SAOUHSC_00699 Deoxyribodipyrimidine photolyase, putative, Staphylococcus aureus

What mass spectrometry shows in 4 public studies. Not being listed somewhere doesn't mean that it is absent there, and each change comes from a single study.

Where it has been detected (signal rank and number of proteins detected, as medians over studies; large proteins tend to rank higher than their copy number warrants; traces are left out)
  cultured cells  rank 960 of 1500 (3 studies, 790 to 1100)

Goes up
  A549 cell infection environment vs TSB medium [ciprofloxacin-resistant Staphylococcus aureus (strain NCTC 8325 background)]: 3.5-fold (n=3)
  A549 cell infection environment vs TSB medium [ciprofloxacin-sensitive Staphylococcus aureus (strain NCTC 8325 background)]: 2.5-fold (n=3)

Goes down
  3.13 µM I16 vs DMSO, stationary phase [Staphylococcus aureus NCTC 8325 cultures in stationary growth phase]: 1.6-fold (n=3)